## Homo sapiens RPS27 (Small ribosomal subunit protein eS27) (entries 1 to 234 of 938)

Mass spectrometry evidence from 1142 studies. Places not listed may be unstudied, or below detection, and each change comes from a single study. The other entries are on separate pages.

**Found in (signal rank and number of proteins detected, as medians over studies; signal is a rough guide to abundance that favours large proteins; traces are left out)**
mobilized peripheral blood CD34+ cells	#78 of 8300 (1 study)
A431 cells	#60 of 4400 (3 studies, 47 to 1500)
hESC-derived organoids	#77 of 7200 (1 study)
leukemic stem/progenitor cells	#89 of 7800 (1 study)
IMR-90 cells	#97 of 7500 (1 study)
Flp-In T-REx 293 cells	#110 of 8300 (1 study)
Huh7 cells (Homo sapiens with Zika virus)	#58 of 1800 (1 study)
HEK293T cells (Homo sapiens with Severe acute respiratory syndrome coronavirus 2)	#110 of 5200 (1 study)
SW1463 cells	#150 of 8600 (1 study)
KM12C cells	#130 of 6800 (1 study)
CD8+ CAR-T cells	#130 of 6400 (1 study)
hematopoietic stem cells	#110 of 3500 (1 study)
HMy2.C1R cells	#160 of 7700 (1 study)
HMEC-1 cells	#110 of 3300 (1 study)
Huh7 cells (Homo sapiens with Dengue virus)	#81 of 1800 (1 study)
HEL cells	#150 of 5500 (1 study)
iPSC-derived midbrain progenitor cells	#170 of 6700 (1 study)
colon cancer cells	#170 of 6100 (1 study)
KM12SM cells	#180 of 6700 (1 study)
H1299 cells	#200 of 7500 (2 studies, 190 to 210)
BE(2)-C cells	#180 of 5400 (2 studies, 160 to 190)
SK-N-BE(2)-C cells	#160 of 4700 (1 study)
skin organoid epidermis	#200 of 7100 (1 study)
A375R cells	#180 of 5600 (1 study)
OV81.2 cells	#210 of 7200 (1 study)
imBMEP-A cells	#140 of 3500 (1 study)
SK-MEL-239 cells	#170 of 4700 (1 study)
OMM2.5 cells	#150 of 3400 (1 study)
teratoma	#150 of 3400 (1 study)
CuFi-5 cells	#160 of 3700 (1 study)
HMC3 cells	#250 of 8200 (1 study)
Huh7 cells (Homo sapiens with Poliovirus)	#120 of 1800 (1 study)
SU-DIPGXIII cells	#150 of 2600 (1 study)
neural progenitor cells	#260 of 7500 (2 studies, 140 to 370)
CD4+ CAR-T cells	#210 of 5100 (1 study)
HEK293 Flp-In cells	#280 of 8400 (1 study)
BT40 cells	#200 of 4600 (1 study)
AC16 cells	#250 of 6500 (2 studies)
A549-ACE2 cells (Homo sapiens with Severe acute respiratory syndrome-related coronavirus)	#230 of 5700 (1 study)
Flp-In 293 cells	#280 of 7700 (1 study)
Huh7 xenograft tumor (Homo sapiens with Mus musculus)	#220 of 4400 (1 study)
LN-18 cells	#160 of 2300 (1 study)
SK-N-BE(2) cells	#280 of 6600 (2 studies, 48 to 500)
OPM-2 cells	#310 of 8100 (1 study)
BEAS-2B cells	#250 of 5100 (2 studies, 120 to 380)
bone marrow plasma cells	#220 of 3900 (1 study)
iPSC-derived dopaminergic neurons	#340 of 8800 (1 study)
brain organoids (Homo sapiens with Oropouche virus)	#270 of 5200 (1 study)
microglia	#310 of 7200 (1 study)
OV231 cells	#310 of 7200 (1 study)
HK-2 cells	#250 of 4600 (2 studies, 190 to 310)
induced hepatocytes	#290 of 5900 (1 study)
LP-1 cells	#340 of 8100 (1 study)
differentiated SH-SY5Y cells	#140 of 1300 (1 study)
H460 cells	#310 of 6500 (1 study)
SKM-1 cells	#300 of 6000 (1 study)
IMR-32 cells	#220 of 3200 (1 study)
HD-MB03 cells	#270 of 4300 (2 studies, 110 to 420)
embryo	#140 of 1200 (1 study)
VL-17A cells	#330 of 6100 (1 study)
MD55A3 cells	#380 of 7700 (1 study)
Ramos cells	#280 of 4200 (3 studies, 150 to 290)
lymphoma cell lines	#420 of 9100 (1 study)
143B cells	#300 of 4500 (1 study)
PSN1 cells	#420 of 8900 (1 study)
OVCAR-3 cells	#380 of 7300 (3 studies, 370 to 390)
Huh7 cells	#370 of 6500 (12 studies, middle half 270 to 920)
HGEK-16 gingival keratinocytes	#250 of 3100 (1 study)
MM6 cells	#360 of 5900 (1 study)
NCI-H2030 cells	#330 of 5000 (1 study)
HEL92.1.7 cells	#360 of 5800 (1 study)
PC-3 and PC-3M cells	#240 of 2600 (1 study)
RCC4 cells	#380 of 6300 (1 study)
H441 cells	#420 of 7600 (3 studies, 190 to 830)
SW620 cells	#390 of 6500 (5 studies, 110 to 850)
KG-1 cells	#380 of 6000 (1 study)
iPSC-derived cardiac cells	#400 of 6800 (1 study)
SD-1 cells	#370 of 5700 (1 study)
HGEK-16 gingival keratinocytes (Homo sapiens with Aggregatibacter aphrophilus with Aggregatibacter actinomycetemcomitans)	#290 of 3300 (1 study)
H9 embryonic stem cells	#340 of 4600 (1 study)
UT-7 cells	#390 of 5900 (1 study)
trophectoderm-like cells	#480 of 8600 (1 study)
HCT-15 cells	#400 of 5900 (2 studies, 140 to 650)
OVCAR-8 cells	#400 of 6000 (3 studies, 190 to 3800)
HT-1080 cells	#370 of 5000 (3 studies, 180 to 840)
melanoma tumor	#270 of 2700 (1 study)
Mono-Mac-6 cells	#410 of 6000 (1 study)
NT2 cells	#410 of 6100 (2 studies, 310 to 510)
SIG-M5 cells	#400 of 5800 (1 study)
epithelial cells	#280 of 2900 (1 study)
HEK293 cells	#360 of 4600 (39 studies, middle half 250 to 650)
ME-1 cells	#400 of 5800 (1 study)
HPDE cells	#270 of 2500 (1 study)
intracellular in epithelial cells (Pseudomonas aeruginosa with Homo sapiens)	#350 of 4200 (1 study)
Jurkat cells	#340 of 3900 (14 studies, middle half 160 to 540)
articular chondrocytes	#340 of 4000 (2 studies, 320 to 360)
DKFZ-BT40 cells	#410 of 5600 (1 study)
NT2-D1 cells	#380 of 4800 (1 study)
induced pluripotent stem cells	#460 of 7000 (14 studies, middle half 280 to 1100)
AGS cells	#400 of 5300 (3 studies, 330 to 610)
A375 cells	#420 of 5800 (13 studies, middle half 240 to 590)
SH-SY5Y cells	#480 of 7300 (12 studies, middle half 310 to 1500)
PL-21 cells	#430 of 5700 (1 study)
activated CD4+ T cells	#330 of 3400 (1 study)
SW480 cells	#460 of 6700 (8 studies, middle half 280 to 610)
SET-2 cells	#440 of 5900 (1 study)
LX-2 cells	#490 of 7300 (2 studies, 190 to 780)
RPTEC/TERT1 cells	#330 of 3300 (2 studies, 200 to 460)
HGEK-16 gingival keratinocytes (Homo sapiens with Aggregatibacter aphrophilus)	#330 of 3300 (1 study)
maternal-fetal contact region	#200 of 1200 (1 study)
NLF cells	#340 of 3600 (1 study)
PLB-985 cells	#440 of 5900 (1 study)
SK-BR-3 cells	#390 of 4500 (2 studies, 340 to 430)
RKO cells	#380 of 4400 (6 studies, 340 to 440)
OE33 cells	#390 of 4600 (2 studies, 350 to 430)
cytotrophoblast progenitor cells	#310 of 2900 (1 study)
LS174T cells	#340 of 3500 (1 study)
GAMG cells	#500 of 7400 (1 study)
oral squamous cell carcinoma	#400 of 4600 (1 study)
ERα-CALUX cells	#400 of 4700 (1 study)
prostate cancer cells	#540 of 8400 (2 studies, 350 to 730)
glioma stem cells	#550 of 8500 (2 studies, 380 to 710)
HT-29 cells	#510 of 7100 (6 studies, 120 to 4600)
JeKo-1 cells	#450 of 5500 (1 study)
A2780 cells	#530 of 7600 (2 studies, 340 to 710)
KGN cells	#400 of 4200 (2 studies, 280 to 520)
HGEK-16 gingival keratinocytes (Homo sapiens with Aggregatibacter actinomycetemcomitans)	#360 of 3300 (1 study)
T-REx-293 cells	#450 of 5200 (1 study)
neural stem cells	#570 of 8400 (2 studies)
MOLT-16 cells	#360 of 3400 (1 study)
Panc-1 cells	#460 of 5300 (7 studies, 180 to 940)
Huh7 cells (Homo sapiens with SARS coronavirus)	#510 of 6500 (1 study)
neural stem cell spheroids	#330 of 2600 (1 study)
ChiPS4 cells	#400 of 3900 (1 study)
T cells	#390 of 3700 (7 studies, 76 to 1200)
MIA PaCa-2 cells	#460 of 5000 (10 studies, middle half 330 to 590)
HPNE cells	#460 of 4900 (1 study)
ascending colon	#310 of 2300 (1 study)
diffuse intrinsic pontine glioma cells	#330 of 2600 (1 study)
NBL-S cells	#410 of 3900 (1 study)
placental villi (Homo sapiens with Zika virus)	#370 of 3200 (1 study)
OCI-AML5 cells	#510 of 5900 (1 study)
bone marrow	#410 of 3800 (2 studies, 300 to 530)
ML-2 cells	#510 of 5800 (1 study)
DKFZ-BT66 cells	#510 of 5700 (1 study)
H1688 cells	#310 of 2200 (1 study)
H4 neuroglioma cells	#400 of 3500 (1 study)
OCI-AML3 cells	#440 of 4300 (3 studies, 420 to 510)
PEO1 cells	#540 of 6300 (1 study)
H226 cells	#380 of 3100 (1 study)
iPSC-derived cardiomyocytes	#460 of 4600 (4 studies, 360 to 770)
embryonic stem cells	#480 of 5100 (4 studies, 260 to 3500)
RD cells	#600 of 7700 (2 studies, 590 to 600)
RS4;11 cells	#520 of 5800 (1 study)
HEK293T cells (Homo sapiens with Human immunodeficiency virus 2)	#190 of 820 (1 study)
LGG275 astrocytoma cells	#500 of 5300 (1 study)
myotubes	#400 of 3500 (2 studies, 210 to 600)
HepG2 cells	#580 of 7200 (15 studies, middle half 360 to 1100)
MV4-11 cells	#550 of 6300 (6 studies, 38 to 1300)
gastric cancer cell lines	#600 of 7500 (1 study)
stratum corneum	#420 of 3500 (1 study)
cardiac organoids	#500 of 5000 (2 studies, 440 to 560)
iPSC-derived myoblasts	#540 of 5700 (1 study)
22Rv1 cells	#510 of 5100 (9 studies, middle half 300 to 780)
MOLM-13 cells	#620 of 7600 (2 studies, 540 to 710)
pancreas	#360 of 2600 (5 studies, 140 to 790)
MM.1S cells	#540 of 5600 (6 studies, 240 to 3600)
SK-N-BE(2) cells (Homo sapiens with Human alphaherpesvirus 3)	#540 of 5600 (1 study)
HEK293T cells	#500 of 4900 (45 studies, middle half 350 to 890)
CD3+ T cells	#400 of 3100 (1 study)
K562 cells	#560 of 6000 (18 studies, middle half 300 to 960)
Burkitt lymphoma tumor	#510 of 4900 (1 study)
THP-1 cells	#500 of 4600 (14 studies, middle half 360 to 950)
T24 cells	#490 of 4400 (4 studies, 180 to 1100)
786-O cells	#300 of 1600 (3 studies, 300 to 360)
RH36 cells	#480 of 4300 (1 study)
SUIT-2 cells	#360 of 2300 (2 studies, 200 to 520)
induced regulatory T cells	#440 of 3500 (1 study)
exocrine pancreas	#570 of 5800 (2 studies, 240 to 910)
SK-OV-3 cells	#500 of 4400 (2 studies, 300 to 710)
C1R cells	#360 of 2200 (1 study)
esophageal epithelium	#380 of 2500 (1 study)
PC-3 cells	#550 of 5200 (7 studies, 370 to 1700)
SK-N-SH cells	#440 of 3300 (1 study)
skeletal muscle myotubes	#460 of 3600 (1 study)
pluripotent stem cells	#580 of 5600 (1 study)
PNT1A cells	#560 of 5300 (1 study)
A549 cells	#610 of 6200 (25 studies, middle half 460 to 950)
colorectal cancer organoids	#610 of 6200 (3 studies, 400 to 3500)
KG-1a cells	#600 of 6000 (1 study)
A431/CCKBR cells	#460 of 3500 (1 study)
PL45 cells	#390 of 2500 (1 study)
brainstem organoids	#430 of 3000 (1 study)
umbilical vein endothelial cells	#510 of 4100 (6 studies, 220 to 2200)
A549-ACE2 cells (Homo sapiens with Severe acute respiratory syndrome coronavirus 2)	#580 of 5400 (2 studies, 240 to 920)
P12-ICHIKAWA cells	#460 of 3300 (1 study)
A549-ACE2 cells	#590 of 5400 (2 studies, 220 to 960)
Ishikawa cells	#590 of 5400 (2 studies, 260 to 920)
SK-N-SH cells (Homo sapiens with Severe acute respiratory syndrome coronavirus 2)	#550 of 4600 (1 study)
CD34+ hematopoietic stem/progenitor cells	#680 of 7000 (1 study)
DLD-1 cells	#500 of 3800 (9 studies, middle half 360 to 710)
RPE1 cells	#450 of 3000 (5 studies, 300 to 2800)
EGI-1 cells	#620 of 5800 (1 study)
HaCaT cells	#410 of 2500 (9 studies, middle half 260 to 500)
MCF-7 cells	#540 of 4200 (29 studies, middle half 360 to 930)
EOL-1 cells	#630 of 5900 (1 study)
OCI-AML2 cells	#600 of 5200 (2 studies, 470 to 730)
intrahepatic cholangiocarcinoma cell lines	#430 of 2700 (1 study)
THP-1 macrophages	#520 of 4000 (10 studies, middle half 420 to 620)
epidermis	#270 of 1000 (3 studies, 180 to 460)
HPAF-II cells	#510 of 3800 (2 studies, 340 to 680)
OECM-1 cells	#680 of 6700 (1 study)
anterior lens capsule	#620 of 5500 (1 study)
SW48 cells	#490 of 3400 (1 study)
pluripotent stem cell-derived neurons	#540 of 4100 (1 study)
JSQ-3 cells	#480 of 3300 (1 study)
alveolar type 2 epithelial cells	#430 of 2600 (1 study)
placental villi	#480 of 3200 (1 study)
SK-N-SH cells (Homo sapiens with Japanese encephalitis virus)	#480 of 3200 (1 study)
pancreatic cancer cells	#680 of 6300 (3 studies, 160 to 1000)
UMRC-2 cells	#420 of 2400 (1 study)
LS1034 cells	#770 of 7900 (1 study)
SK-N-SH cells (Homo sapiens with West Nile virus)	#490 of 3200 (1 study)
A549 cells (Homo sapiens with Influenza A virus)	#810 of 8600 (3 studies, 310 to 1000)
RPMI-8226 cells	#610 of 4900 (3 studies, 420 to 1200)
U937 cells	#640 of 5400 (6 studies, 250 to 2600)
Purkinje cells	#510 of 3400 (1 study)
ACHN cells	#520 of 3400 (1 study)
HCC1937 cells	#560 of 4100 (1 study)
T47D cells	#540 of 3800 (5 studies, 300 to 1800)
C-33 A cells	#330 of 1400 (1 study)
HSB-2 cells	#520 of 3300 (1 study)
keratinocytes	#570 of 4000 (4 studies, 320 to 1400)
lung tumor	#640 of 5100 (4 studies, 110 to 860)